**Fjoh_0978 – Type IX secretion system membrane protein PorP/SprF in Flavobacterium johnsoniae**

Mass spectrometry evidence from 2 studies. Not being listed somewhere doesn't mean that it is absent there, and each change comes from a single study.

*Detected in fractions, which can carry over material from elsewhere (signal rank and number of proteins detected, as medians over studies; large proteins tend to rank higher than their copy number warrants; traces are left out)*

cultured cells, outer membrane [no. 70 of 1800 (1 study)]
cultured cells, membranes [no. 230 of 1600 (1 study)]

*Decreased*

membranes of Flavobacterium johnsoniae UW101 bamA depletion strain grown in CYE medium; BamA depletion (aTC removed 6 h) vs BamA induced (with aTC): 9.1× (n=3)